# PA1166 – Dienelactone hydrolase domain-containing protein in Pseudomonas aeruginosa

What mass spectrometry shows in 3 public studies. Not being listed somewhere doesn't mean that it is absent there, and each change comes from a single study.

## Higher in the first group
* hydrogen peroxide (2 h) vs untreated 2 h control [Pseudomonas aeruginosa clinical isolate LESB58 grown in cation-adjusted Mueller-Hinton broth]: 4.5× (n=4)

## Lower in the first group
* oxaborole-resistant mutant 11 vs wild type [Pseudomonas aeruginosa cultured in LB medium to early stationary phase]: quantified only in Wild type (n=4)

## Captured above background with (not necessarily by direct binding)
* 100 µM D3 probe enrichment vs DMSO [streptavidin enrichments of D3 probe-labelled proteins from Pseudomonas aeruginosa PAO1 cells]: 3.3× (n=4)